**Rattus norvegicus Ggps1 (Geranylgeranyl pyrophosphate synthase)**

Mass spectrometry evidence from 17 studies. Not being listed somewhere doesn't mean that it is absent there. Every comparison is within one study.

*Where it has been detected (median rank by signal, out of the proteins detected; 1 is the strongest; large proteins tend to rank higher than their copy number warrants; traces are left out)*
- INS-1 832/13 cells: #2000 of 3200 (1 study)
- INS-1E cells: #3700 of 10000 (1 study)
- trigeminal ganglion: #2600 of 4800 (1 study)
- spinal cord: #3000 of 5500 (4 studies, 1300 to 3700)
- hippocampus: #3900 of 8500 (2 studies, 3800 to 4100)
- cardiomyocytes: #2700 of 4000 (1 study)
- heart: #3500 of 5700 (2 studies, 2500 to 4500)
- neurointermediate lobe of pituitary: #4200 of 7400 (2 studies, 3900 to 4500)
- right atrium: #3900 of 5700 (1 study)
- left atrium: #3900 of 5600 (1 study)
- NR8383 cells: #4000 of 6000 (1 study)
- bone marrow mesenchymal stromal cells: #4800 of 7300 (1 study)

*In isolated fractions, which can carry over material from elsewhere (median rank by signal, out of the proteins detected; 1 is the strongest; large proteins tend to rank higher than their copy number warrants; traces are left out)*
- INS-1E cells, cytoplasm: #1700 of 6800 (1 study)

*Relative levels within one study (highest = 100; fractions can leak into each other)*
- fractions of INS-1E cells: cytoplasm 100, whole 31

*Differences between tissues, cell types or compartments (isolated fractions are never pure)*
- cytoplasm vs total lysate [Rattus norvegicus INS-1E cells]: 2.4x higher (n=3)
- membrane fraction vs total lysate [Rattus norvegicus INS-1E cells]: quantified only in total (n=3)